## Proteins co-purifying with endogenous YAP1 from human HEK293A cells, compared with the same antibody used on YAP1 knockout cells

YAP1 is a transcriptional co-activator that is switched off by the Hippo pathway. The kinases LATS1/2 phosphorylate it, which creates binding sites for 14-3-3 proteins and keeps it in the cytoplasm. Here endogenous YAP1 was immunopurified with an anti-YAP1 antibody from lysates of human HEK293A cells. The pull-down was compared with the same antibody applied to HEK293A cells in which YAP1 had been deleted by genome editing. Proteins that are higher in the parental-cell pull-down are candidate YAP1 binding partners rather than proteins whose cellular level changed.

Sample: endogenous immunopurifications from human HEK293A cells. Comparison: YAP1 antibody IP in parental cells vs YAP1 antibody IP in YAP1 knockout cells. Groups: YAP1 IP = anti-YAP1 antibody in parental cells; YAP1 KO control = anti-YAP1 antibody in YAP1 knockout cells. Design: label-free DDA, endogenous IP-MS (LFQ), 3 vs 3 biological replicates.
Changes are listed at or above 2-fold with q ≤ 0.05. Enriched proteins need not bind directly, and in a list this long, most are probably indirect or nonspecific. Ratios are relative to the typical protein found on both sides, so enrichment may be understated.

Of 1765 proteins tested, 184 were enriched.

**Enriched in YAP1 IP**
{"Gene": "PATJ", "Accession": "Q8NI35", "Protein": "InaD-like protein", "Factor": "1600×", "Same direction in": "3/3"}
{"Gene": "AMOTL2", "Accession": "Q9Y2J4", "Protein": "Angiomotin-like protein 2", "Factor": "780×", "Same direction in": "3/3"}
{"Gene": "NF2", "Accession": "P35240", "Protein": "Merlin", "Factor": "680×", "Same direction in": "3/3"}
{"Gene": "PALS1", "Accession": "Q8N3R9", "Protein": "Protein PALS1", "Factor": "210×", "Same direction in": "3/3"}
{"Gene": "LIN7C", "Accession": "Q9NUP9", "Protein": "Protein lin-7 homolog C", "Factor": "170×", "Same direction in": "3/3"}
{"Gene": "WWC3", "Accession": "Q9ULE0", "Protein": "Protein WWC3", "Factor": "160×", "Same direction in": "3/3"}
{"Gene": "AMOTL1", "Accession": "Q8IY63", "Protein": "Angiomotin-like protein 1", "Factor": "120×", "Same direction in": "3/3"}
{"Gene": "AMOT", "Accession": "Q4VCS5", "Protein": "Angiomotin", "Factor": "92×", "Same direction in": "3/3"}
{"Gene": "YAP1", "Accession": "P46937", "Protein": "Transcriptional coactivator YAP1", "Factor": "69×", "Same direction in": "3/3"}
{"Gene": "YWHAG", "Accession": "P61981", "Protein": "14-3-3 protein gamma", "Factor": "60×", "Same direction in": "3/3"}
{"Gene": "YWHAH", "Accession": "Q04917", "Protein": "14-3-3 protein eta", "Factor": "38×", "Same direction in": "3/3"}
{"Gene": "NHERF2", "Accession": "Q15599", "Protein": "Na(+)/H(+) exchange regulatory cofactor NHE-RF2", "Factor": "24×", "Same direction in": "3/3"}
{"Gene": "KRT8", "Accession": "P05787", "Protein": "Keratin, type II cytoskeletal 8", "Factor": "20×", "Same direction in": "3/3"}
{"Gene": "SLC3A2", "Accession": "P08195", "Protein": "Amino acid transporter heavy chain SLC3A2", "Factor": "17×", "Same direction in": "3/3"}
{"Gene": "MPDZ", "Accession": "O75970", "Protein": "Multiple PDZ domain protein", "Factor": "16×", "Same direction in": "3/3"}
{"Gene": "FHL2", "Accession": "Q14192", "Protein": "Four and a half LIM domains protein 2", "Factor": "13×", "Same direction in": "3/3"}
{"Gene": "YWHAZ", "Accession": "P63104", "Protein": "14-3-3 protein zeta/delta", "Factor": "12×", "Same direction in": "3/3"}
{"Gene": "PKP2", "Accession": "Q99959", "Protein": "Plakophilin-2", "Factor": "12×", "Same direction in": "3/3"}
{"Gene": "YWHAE", "Accession": "P62258", "Protein": "14-3-3 protein epsilon", "Factor": "12×", "Same direction in": "3/3"}
{"Gene": "PTPN14", "Accession": "Q15678", "Protein": "Tyrosine-protein phosphatase non-receptor type 14", "Factor": "11×", "Same direction in": "3/3"}
{"Gene": "EPPK1", "Accession": "P58107", "Protein": "Epiplakin", "Factor": "10×", "Same direction in": "3/3"}
{"Gene": "YWHAQ", "Accession": "P27348", "Protein": "14-3-3 protein theta", "Factor": "10×", "Same direction in": "3/3"}
{"Gene": "FHL3", "Accession": "Q13643", "Protein": "Four and a half LIM domains protein 3", "Factor": "8.9×", "Same direction in": "3/3"}
{"Gene": "YWHAB", "Accession": "P31946", "Protein": "14-3-3 protein beta/alpha", "Factor": "8.7×", "Same direction in": "3/3"}
{"Gene": "RNPS1", "Accession": "Q15287", "Protein": "RNA-binding protein with serine-rich domain 1", "Factor": "7.7×", "Same direction in": "3/3"}
{"Gene": "HSPH1", "Accession": "Q92598", "Protein": "Heat shock protein 105 kDa", "Factor": "7.6×", "Same direction in": "3/3"}
{"Gene": "SAP18", "Accession": "O00422", "Protein": "Histone deacetylase complex subunit SAP18", "Factor": "7.6×", "Same direction in": "3/3"}
{"Gene": "KRT19", "Accession": "P08727", "Protein": "Keratin, type I cytoskeletal 19", "Factor": "7.5×", "Same direction in": "3/3"}
{"Gene": "AASS", "Accession": "Q9UDR5", "Protein": "Alpha-aminoadipic semialdehyde synthase, mitochondrial", "Factor": "7×", "Same direction in": "3/3"}
{"Gene": "KRT18", "Accession": "P05783", "Protein": "Keratin, type I cytoskeletal 18", "Factor": "6.9×", "Same direction in": "3/3"}
{"Gene": "HSPA8", "Accession": "P11142", "Protein": "Heat shock cognate 71 kDa protein", "Factor": "6.3×", "Same direction in": "3/3"}
{"Gene": "LUZP1", "Accession": "Q86V48", "Protein": "Leucine zipper protein 1", "Factor": "5.9×", "Same direction in": "3/3"}
{"Gene": "WDTC1", "Accession": "Q8N5D0", "Protein": "WD and tetratricopeptide repeats protein 1", "Factor": "5.7×", "Same direction in": "3/3"}
{"Gene": "HSPA5", "Accession": "P11021", "Protein": "Endoplasmic reticulum chaperone BiP", "Factor": "5.5×", "Same direction in": "3/3"}
{"Gene": "PUM3", "Accession": "Q15397", "Protein": "Pumilio homolog 3", "Factor": "5.2×", "Same direction in": "3/3"}
{"Gene": "HSPA4L", "Accession": "O95757", "Protein": "Heat shock 70 kDa protein 4L", "Factor": "5.2×", "Same direction in": "3/3"}
{"Gene": "GTPBP4", "Accession": "Q9BZE4", "Protein": "GTP-binding protein 4", "Factor": "5×", "Same direction in": "3/3"}
{"Gene": "LATS1", "Accession": "O95835", "Protein": "Serine/threonine-protein kinase LATS1", "Factor": "5×", "Same direction in": "3/3"}
{"Gene": "ALDH1L2", "Accession": "Q3SY69", "Protein": "Mitochondrial 10-formyltetrahydrofolate dehydrogenase", "Factor": "5×", "Same direction in": "3/3"}
{"Gene": "HOMER1", "Accession": "Q86YM7", "Protein": "Homer protein homolog 1", "Factor": "5×", "Same direction in": "3/3"}
{"Gene": "NOP2", "Accession": "P46087", "Protein": "28S rRNA (cytosine(4447)-C(5))-methyltransferase", "Factor": "4.9×", "Same direction in": "3/3"}
{"Gene": "PDCD11", "Accession": "Q14690", "Protein": "Protein RRP5 homolog", "Factor": "4.7×", "Same direction in": "3/3"}
{"Gene": "PLEC", "Accession": "Q15149", "Protein": "Plectin", "Factor": "4.6×", "Same direction in": "3/3"}
{"Gene": "TSC1", "Accession": "Q92574", "Protein": "Hamartin", "Factor": "4.6×", "Same direction in": "3/3"}
{"Gene": "ZC3H18", "Accession": "Q86VM9", "Protein": "Zinc finger CCCH domain-containing protein 18", "Factor": "4.5×", "Same direction in": "3/3"}
{"Gene": "JUP", "Accession": "P14923", "Protein": "Junction plakoglobin", "Factor": "4.4×", "Same direction in": "3/3"}
{"Gene": "TOP2A", "Accession": "P11388", "Protein": "DNA topoisomerase 2-alpha", "Factor": "4.4×", "Same direction in": "3/3"}
{"Gene": "ANXA1", "Accession": "P04083", "Protein": "Annexin A1", "Factor": "4.3×", "Same direction in": "3/3"}
{"Gene": "BOP1", "Accession": "Q14137", "Protein": "Ribosome biogenesis protein BOP1", "Factor": "4.3×", "Same direction in": "3/3"}
{"Gene": "AARSD1", "Accession": "Q9BTE6", "Protein": "Alanyl-tRNA editing protein Aarsd1", "Factor": "4.2×", "Same direction in": "3/3"}
{"Gene": "POC5", "Accession": "Q8NA72", "Protein": "Centrosomal protein POC5", "Factor": "4.2×", "Same direction in": "3/3"}
{"Gene": "FAM133B", "Accession": "Q5BKY9", "Protein": "Protein FAM133B", "Factor": "4.2×", "Same direction in": "3/3"}
{"Gene": "APC", "Accession": "P25054", "Protein": "Adenomatous polyposis coli protein", "Factor": "4.1×", "Same direction in": "3/3"}
{"Gene": "RASSF8", "Accession": "Q8NHQ8", "Protein": "Ras association domain-containing protein 8", "Factor": "4.1×", "Same direction in": "3/3"}
{"Gene": "EXOSC6", "Accession": "Q5RKV6", "Protein": "Exosome complex component MTR3", "Factor": "4×", "Same direction in": "3/3"}
{"Gene": "TJP1", "Accession": "Q07157", "Protein": "Tight junction protein 1", "Factor": "3.8×", "Same direction in": "3/3"}
{"Gene": "HSPA1B/HSPA1A", "Accession": "P0DMV9", "Protein": "Heat shock 70 kDa protein 1B", "Factor": "3.8×", "Same direction in": "3/3"}
{"Gene": "GCC1", "Accession": "Q96CN9", "Protein": "GRIP and coiled-coil domain-containing protein 1", "Factor": "3.8×", "Same direction in": "3/3"}
{"Gene": "ANAPC2", "Accession": "Q9UJX6", "Protein": "Anaphase-promoting complex subunit 2", "Factor": "3.7×", "Same direction in": "3/3"}
{"Gene": "BANF1", "Accession": "O75531", "Protein": "Barrier-to-autointegration factor", "Factor": "3.7×", "Same direction in": "3/3"}
{"Gene": "DBT", "Accession": "P11182", "Protein": "Lipoamide acyltransferase component of branched-chain alpha-keto acid dehydrogenase complex, mitochondrial", "Factor": "3.7×", "Same direction in": "3/3"}
{"Gene": "RNF7", "Accession": "Q9UBF6", "Protein": "RING-box protein 2", "Factor": "3.6×", "Same direction in": "3/3"}
{"Gene": "VIM", "Accession": "P08670", "Protein": "Vimentin", "Factor": "3.6×", "Same direction in": "3/3"}
{"Gene": "PPIL1", "Accession": "Q9Y3C6", "Protein": "Peptidyl-prolyl cis-trans isomerase-like 1", "Factor": "3.5×", "Same direction in": "3/3"}
{"Gene": "NACA", "Accession": "Q13765", "Protein": "Nascent polypeptide-associated complex subunit alpha", "Factor": "3.4×", "Same direction in": "3/3"}
{"Gene": "UACA", "Accession": "Q9BZF9", "Protein": "Uveal autoantigen with coiled-coil domains and ankyrin repeats", "Factor": "3.4×", "Same direction in": "3/3"}
{"Gene": "DDX56", "Accession": "Q9NY93", "Protein": "Probable ATP-dependent RNA helicase DDX56", "Factor": "3.3×", "Same direction in": "3/3"}
{"Gene": "CHTOP", "Accession": "Q9Y3Y2", "Protein": "Chromatin target of PRMT1 protein", "Factor": "3.3×", "Same direction in": "3/3"}
{"Gene": "HSPA4", "Accession": "P34932", "Protein": "Heat shock 70 kDa protein 4", "Factor": "3.3×", "Same direction in": "3/3"}
{"Gene": "C8orf33", "Accession": "Q9H7E9", "Protein": "UPF0488 protein C8orf33", "Factor": "3.3×", "Same direction in": "3/3"}
{"Gene": "CFAP20", "Accession": "Q9Y6A4", "Protein": "Cilia- and flagella-associated protein 20", "Factor": "3.2×", "Same direction in": "3/3"}
{"Gene": "RBM7", "Accession": "Q9Y580", "Protein": "RNA-binding protein 7", "Factor": "3.2×", "Same direction in": "3/3"}
{"Gene": "RPLP1", "Accession": "P05386", "Protein": "Large ribosomal subunit protein P1", "Factor": "3.2×", "Same direction in": "3/3"}
{"Gene": "DDX39B", "Accession": "Q13838", "Protein": "Spliceosome RNA helicase DDX39B", "Factor": "3.1×", "Same direction in": "3/3"}
{"Gene": "STXBP4", "Accession": "Q6ZWJ1", "Protein": "Syntaxin-binding protein 4", "Factor": "3.1×", "Same direction in": "3/3"}
{"Gene": "NOP16", "Accession": "Q9Y3C1", "Protein": "Nucleolar protein 16", "Factor": "3×", "Same direction in": "3/3"}
{"Gene": "PCMTD1", "Accession": "Q96MG8", "Protein": "Protein-L-isoaspartate O-methyltransferase domain-containing protein 1", "Factor": "3×", "Same direction in": "3/3"}
{"Gene": "NBN", "Accession": "O60934", "Protein": "Nibrin", "Factor": "3×", "Same direction in": "3/3"}
{"Gene": "HSPBP1", "Accession": "Q9NZL4", "Protein": "Hsp70-binding protein 1", "Factor": "3×", "Same direction in": "3/3"}
{"Gene": "RPL5", "Accession": "P46777", "Protein": "Large ribosomal subunit protein uL18", "Factor": "2.9×", "Same direction in": "3/3"}
{"Gene": "PPHLN1", "Accession": "Q8NEY8", "Protein": "Periphilin-1", "Factor": "2.9×", "Same direction in": "3/3"}
{"Gene": "DSP", "Accession": "P15924", "Protein": "Desmoplakin", "Factor": "2.9×", "Same direction in": "3/3"}
{"Gene": "TOP1", "Accession": "P11387", "Protein": "DNA topoisomerase 1", "Factor": "2.8×", "Same direction in": "3/3"}
{"Gene": "NUDT16L1", "Accession": "Q9BRJ7", "Protein": "Tudor-interacting repair regulator protein", "Factor": "2.8×", "Same direction in": "3/3"}
{"Gene": "MOCOS", "Accession": "Q96EN8", "Protein": "Molybdenum cofactor sulfurase", "Factor": "2.8×", "Same direction in": "3/3"}
{"Gene": "PCM1", "Accession": "Q15154", "Protein": "Pericentriolar material 1 protein", "Factor": "2.7×", "Same direction in": "3/3"}
{"Gene": "EXOSC10", "Accession": "Q01780", "Protein": "Exosome complex component 10", "Factor": "2.7×", "Same direction in": "3/3"}
{"Gene": "RPL37A", "Accession": "P61513", "Protein": "Large ribosomal subunit protein eL43", "Factor": "2.7×", "Same direction in": "3/3"}
{"Gene": "HSPA9", "Accession": "P38646", "Protein": "Stress-70 protein, mitochondrial", "Factor": "2.7×", "Same direction in": "3/3"}
{"Gene": "FBL", "Accession": "P22087", "Protein": "rRNA 2'-O-methyltransferase fibrillarin", "Factor": "2.7×", "Same direction in": "3/3"}
{"Gene": "MTREX", "Accession": "P42285", "Protein": "Exosome RNA helicase MTR4", "Factor": "2.7×", "Same direction in": "3/3"}
{"Gene": "RPS26/RPS26P11", "Accession": "P62854", "Protein": "Small ribosomal subunit protein eS26", "Factor": "2.7×", "Same direction in": "3/3"}
{"Gene": "PPP1CA", "Accession": "P62136", "Protein": "Serine/threonine-protein phosphatase PP1-alpha catalytic subunit", "Factor": "2.7×", "Same direction in": "3/3"}
{"Gene": "ZNRD2", "Accession": "O60232", "Protein": "Protein ZNRD2", "Factor": "2.6×", "Same direction in": "3/3"}
{"Gene": "GRWD1", "Accession": "Q9BQ67", "Protein": "Glutamate-rich WD repeat-containing protein 1", "Factor": "2.6×", "Same direction in": "3/3"}
{"Gene": "ZFC3H1", "Accession": "O60293", "Protein": "Zinc finger C3H1 domain-containing protein", "Factor": "2.6×", "Same direction in": "3/3"}
{"Gene": "LSM14A", "Accession": "Q8ND56", "Protein": "Protein LSM14 homolog A", "Factor": "2.6×", "Same direction in": "3/3"}
{"Gene": "TP53", "Accession": "P04637", "Protein": "Cellular tumor antigen p53", "Factor": "2.5×", "Same direction in": "3/3"}
{"Gene": "ANXA2/ANXA2P2", "Accession": "P07355", "Protein": "Annexin A2", "Factor": "2.5×", "Same direction in": "3/3"}
{"Gene": "MKLN1", "Accession": "Q9UL63", "Protein": "Muskelin", "Factor": "2.5×", "Same direction in": "3/3"}
{"Gene": "SSBP1", "Accession": "Q04837", "Protein": "Single-stranded DNA-binding protein, mitochondrial", "Factor": "2.5×", "Same direction in": "3/3"}
{"Gene": "RRP12", "Accession": "Q5JTH9", "Protein": "RRP12-like protein", "Factor": "2.5×", "Same direction in": "3/3"}
{"Gene": "DDX21", "Accession": "Q9NR30", "Protein": "Nucleolar RNA helicase 2", "Factor": "2.5×", "Same direction in": "3/3"}
{"Gene": "RPL36", "Accession": "Q9Y3U8", "Protein": "Large ribosomal subunit protein eL36", "Factor": "2.5×", "Same direction in": "3/3"}
{"Gene": "TRIM27", "Accession": "P14373", "Protein": "Zinc finger protein RFP", "Factor": "2.5×", "Same direction in": "3/3"}
{"Gene": "RAB1B/RAB1C", "Accession": "Q9H0U4", "Protein": "Ras-related protein Rab-1B", "Factor": "2.5×", "Same direction in": "3/3"}
{"Gene": "RAD50", "Accession": "Q92878", "Protein": "DNA repair protein RAD50", "Factor": "2.5×", "Same direction in": "3/3"}
{"Gene": "MRE11", "Accession": "P49959", "Protein": "Double-strand break repair protein MRE11", "Factor": "2.4×", "Same direction in": "3/3"}
{"Gene": "PRPF38B", "Accession": "Q5VTL8", "Protein": "Pre-mRNA-splicing factor 38B", "Factor": "2.4×", "Same direction in": "3/3"}
{"Gene": "BUB3", "Accession": "O43684", "Protein": "Mitotic checkpoint protein BUB3", "Factor": "2.4×", "Same direction in": "3/3"}
{"Gene": "NCBP1", "Accession": "Q09161", "Protein": "Nuclear cap-binding protein subunit 1", "Factor": "2.4×", "Same direction in": "3/3"}
{"Gene": "PDZD8", "Accession": "Q8NEN9", "Protein": "PDZ domain-containing protein 8", "Factor": "2.4×", "Same direction in": "3/3"}
{"Gene": "DCAF1", "Accession": "Q9Y4B6", "Protein": "DDB1- and CUL4-associated factor 1", "Factor": "2.4×", "Same direction in": "3/3"}
{"Gene": "PNN", "Accession": "Q9H307", "Protein": "Pinin", "Factor": "2.3×", "Same direction in": "3/3"}
{"Gene": "LYAR", "Accession": "Q9NX58", "Protein": "Cell growth-regulating nucleolar protein", "Factor": "2.3×", "Same direction in": "3/3"}
{"Gene": "EIF4A3", "Accession": "P38919", "Protein": "Eukaryotic initiation factor 4A-III", "Factor": "2.3×", "Same direction in": "3/3"}
{"Gene": "KIFAP3", "Accession": "Q92845", "Protein": "Kinesin-associated protein 3", "Factor": "2.3×", "Same direction in": "3/3"}
{"Gene": "PFKM", "Accession": "P08237", "Protein": "ATP-dependent 6-phosphofructokinase, muscle type", "Factor": "2.3×", "Same direction in": "3/3"}
{"Gene": "ELOC", "Accession": "Q15369", "Protein": "Elongin-C", "Factor": "2.3×", "Same direction in": "3/3"}
{"Gene": "CHLSN", "Accession": "Q9BRJ6", "Protein": "Protein cholesin", "Factor": "2.3×", "Same direction in": "3/3"}
{"Gene": "MRPS5", "Accession": "P82675", "Protein": "Small ribosomal subunit protein uS5m", "Factor": "2.3×", "Same direction in": "3/3"}
{"Gene": "CKMT1A", "Accession": "P12532", "Protein": "Creatine kinase U-type, mitochondrial", "Factor": "2.2×", "Same direction in": "3/3"}
{"Gene": "KIF2A", "Accession": "O00139", "Protein": "Kinesin-like protein KIF2A", "Factor": "2.2×", "Same direction in": "3/3"}
{"Gene": "RBM14", "Accession": "Q96PK6", "Protein": "RNA-binding protein 14", "Factor": "2.2×", "Same direction in": "3/3"}
{"Gene": "FBXW7", "Accession": "Q969H0", "Protein": "F-box/WD repeat-containing protein 7", "Factor": "2.2×", "Same direction in": "3/3"}
{"Gene": "ACIN1", "Accession": "Q9UKV3", "Protein": "Apoptotic chromatin condensation inducer in the nucleus", "Factor": "2.2×", "Same direction in": "3/3"}
{"Gene": "RPL9", "Accession": "P32969", "Protein": "Large ribosomal subunit protein uL6", "Factor": "2.2×", "Same direction in": "3/3"}
{"Gene": "CLASRP", "Accession": "Q8N2M8", "Protein": "CLK4-associating serine/arginine rich protein", "Factor": "2.1×", "Same direction in": "3/3"}
{"Gene": "MACROH2A1", "Accession": "O75367", "Protein": "Core histone macro-H2A.1", "Factor": "2.1×", "Same direction in": "3/3"}
{"Gene": "TWNK", "Accession": "Q96RR1", "Protein": "Twinkle mtDNA helicase", "Factor": "2.1×", "Same direction in": "3/3"}
{"Gene": "SF3B6", "Accession": "Q9Y3B4", "Protein": "Splicing factor 3B subunit 6", "Factor": "2.1×", "Same direction in": "3/3"}
{"Gene": "CUL5", "Accession": "Q93034", "Protein": "Cullin-5", "Factor": "2.1×", "Same direction in": "3/3"}
{"Gene": "GRPEL1", "Accession": "Q9HAV7", "Protein": "GrpE protein homolog 1, mitochondrial", "Factor": "2.1×", "Same direction in": "3/3"}
{"Gene": "EXOSC9", "Accession": "Q06265", "Protein": "Exosome complex component RRP45", "Factor": "2.1×", "Same direction in": "3/3"}
{"Gene": "ZCCHC8", "Accession": "Q6NZY4", "Protein": "Zinc finger CCHC domain-containing protein 8", "Factor": "2.1×", "Same direction in": "3/3"}
{"Gene": "PANX1", "Accession": "Q96RD7", "Protein": "Pannexin-1", "Factor": "2.1×", "Same direction in": "3/3"}
{"Gene": "KCTD20", "Accession": "Q7Z5Y7", "Protein": "BTB/POZ domain-containing protein KCTD20", "Factor": "2.1×", "Same direction in": "3/3"}
{"Gene": "SNW1", "Accession": "Q13573", "Protein": "SNW domain-containing protein 1", "Factor": "2.1×", "Same direction in": "3/3"}
{"Gene": "SEC23B", "Accession": "Q15437", "Protein": "Protein transport protein Sec23B", "Factor": "2.1×", "Same direction in": "3/3"}
{"Gene": "LDB1", "Accession": "Q86U70", "Protein": "LIM domain-binding protein 1", "Factor": "2.1×", "Same direction in": "3/3"}
{"Gene": "RBM8A", "Accession": "Q9Y5S9", "Protein": "RNA-binding protein 8A", "Factor": "2×", "Same direction in": "3/3"}
{"Gene": "FXR1", "Accession": "P51114", "Protein": "RNA-binding protein FXR1", "Factor": "2×", "Same direction in": "3/3"}
{"Gene": "RPLP2", "Accession": "P05387", "Protein": "Large ribosomal subunit protein P2", "Factor": "2×", "Same direction in": "3/3"}

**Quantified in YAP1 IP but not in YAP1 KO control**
{"Gene": "TEAD1", "Accession": "P28347", "Description": "Transcriptional enhancer factor TEF-1", "Replicates detected": "3/3"}
{"Gene": "FAU", "Accession": "P62861", "Description": "Ubiquitin-like FUBI-ribosomal protein eS30 fusion protein", "Replicates detected": "3/3"}
{"Gene": "FBXW11", "Accession": "Q9UKB1", "Description": "F-box/WD repeat-containing protein 11", "Replicates detected": "3/3"}
{"Gene": "KPNA4", "Accession": "O00629", "Description": "Importin subunit alpha-3", "Replicates detected": "3/3"}
{"Gene": "ARL6IP4", "Accession": "Q66PJ3", "Description": "ADP-ribosylation factor-like protein 6-interacting protein 4", "Replicates detected": "3/3"}
{"Gene": "DDA1", "Accession": "Q9BW61", "Description": "DET1- and DDB1-associated protein 1", "Replicates detected": "3/3"}
{"Gene": "WBP2", "Accession": "Q969T9", "Description": "WW domain-binding protein 2", "Replicates detected": "3/3"}
{"Gene": "BTRC", "Accession": "Q9Y297", "Description": "F-box/WD repeat-containing protein 1A", "Replicates detected": "3/3"}
{"Gene": "PLAA", "Accession": "Q9Y263", "Description": "Phospholipase A-2-activating protein", "Replicates detected": "3/3"}
{"Gene": "HEXIM1", "Accession": "O94992", "Description": "Protein HEXIM1", "Replicates detected": "3/3"}
{"Gene": "TEAD2", "Accession": "Q15562", "Description": "Transcriptional enhancer factor TEF-4", "Replicates detected": "3/3"}
{"Gene": "YTHDF2", "Accession": "Q9Y5A9", "Description": "YTH domain-containing family protein 2", "Replicates detected": "3/3"}
{"Gene": "RRP15", "Accession": "Q9Y3B9", "Description": "RRP15-like protein", "Replicates detected": "3/3"}
{"Gene": "WWC2", "Accession": "Q6AWC2", "Description": "Protein WWC2", "Replicates detected": "3/3"}
{"Gene": "AMZ2", "Accession": "Q86W34", "Description": "Archaemetzincin-2", "Replicates detected": "3/3"}
{"Gene": "ABCC9/ABCC8", "Accession": "O60706", "Description": "ATP-binding cassette sub-family C member 9", "Replicates detected": "3/3"}
{"Gene": "SUMO1/SUMO1P1", "Accession": "P63165", "Description": "Small ubiquitin-related modifier 1", "Replicates detected": "3/3"}
{"Gene": "CEP290", "Accession": "O15078", "Description": "Centrosomal protein of 290 kDa", "Replicates detected": "3/3"}
{"Gene": "AZGP1", "Accession": "P25311", "Description": "Zinc-alpha-2-glycoprotein", "Replicates detected": "3/3"}
{"Gene": "TFAM", "Accession": "Q00059", "Description": "Transcription factor A, mitochondrial", "Replicates detected": "3/3"}
{"Gene": "TFCP2", "Accession": "Q12800", "Description": "Alpha-globin transcription factor CP2", "Replicates detected": "3/3"}
{"Gene": "SZRD1", "Accession": "Q7Z422", "Description": "SUZ RNA-binding domain-containing", "Replicates detected": "3/3"}
{"Gene": "COQ8A", "Accession": "Q8NI60", "Description": "Atypical kinase COQ8A, mitochondrial", "Replicates detected": "3/3"}
{"Gene": "NOP10", "Accession": "Q9NPE3", "Description": "H/ACA ribonucleoprotein complex subunit 3", "Replicates detected": "3/3"}
{"Gene": "ANKRD52", "Accession": "Q8NB46", "Description": "Serine/threonine-protein phosphatase 6 regulatory ankyrin repeat subunit C", "Replicates detected": "3/3"}
{"Gene": "MOB1A/MOB1B", "Accession": "Q9H8S9", "Description": "MOB kinase activator 1A", "Replicates detected": "3/3"}
{"Gene": "RPRD1B", "Accession": "Q9NQG5", "Description": "Regulation of nuclear pre-mRNA domain-containing protein 1B", "Replicates detected": "3/3"}
{"Gene": "DDX52", "Accession": "Q9Y2R4", "Description": "Probable ATP-dependent RNA helicase DDX52", "Replicates detected": "3/3"}
{"Gene": "GNG12", "Accession": "Q9UBI6", "Description": "Guanine nucleotide-binding protein G(I)/G(S)/G(O) subunit gamma-12", "Replicates detected": "3/3"}
{"Gene": "SPATS2", "Accession": "Q86XZ4", "Description": "Spermatogenesis-associated serine-rich protein 2", "Replicates detected": "3/3"}
{"Gene": "WWTR1", "Accession": "Q9GZV5", "Description": "WW domain-containing transcription regulator protein 1", "Replicates detected": "3/3"}
{"Gene": "CCDC85B", "Accession": "Q15834", "Description": "Coiled-coil domain-containing protein 85B", "Replicates detected": "3/3"}
{"Gene": "RPF2", "Accession": "Q9H7B2", "Description": "Ribosome production factor 2 homolog", "Replicates detected": "3/3"}
{"Gene": "RAB14", "Accession": "P61106", "Description": "Ras-related protein Rab-14", "Replicates detected": "3/3"}
{"Gene": "RBM15B", "Accession": "Q8NDT2", "Description": "Putative RNA-binding protein 15B", "Replicates detected": "3/3"}
{"Gene": "WDR75", "Accession": "Q8IWA0", "Description": "WD repeat-containing protein 75", "Replicates detected": "3/3"}
{"Gene": "CIT", "Accession": "O14578", "Description": "Citron Rho-interacting kinase", "Replicates detected": "3/3"}
{"Gene": "GYG1", "Accession": "P46976", "Description": "Glycogenin-1", "Replicates detected": "3/3"}
{"Gene": "CLINT1", "Accession": "Q14677", "Description": "Clathrin interactor 1", "Replicates detected": "3/3"}
{"Gene": "TRAF5", "Accession": "O00463", "Description": "TNF receptor-associated factor 5", "Replicates detected": "3/3"}
{"Gene": "HOMER2", "Accession": "Q9NSB8", "Description": "Homer protein homolog 2", "Replicates detected": "3/3"}

The strongest enrichments are known upstream regulators of YAP1. These include the angiomotin family (AMOT, AMOTL1, AMOTL2), merlin (NF2), WWC3 and the apical Crumbs polarity complex (PATJ, PALS1, LIN7C). PTPN14 is also enriched, more modestly. Several 14-3-3 isoforms, which recognise LATS-phosphorylated YAP1, are also enriched. So are the TEAD1 and TEAD2 DNA-binding partners and the beta-TrCP ubiquitin ligase subunits BTRC and FBXW11, which target phosphorylated YAP1 for degradation.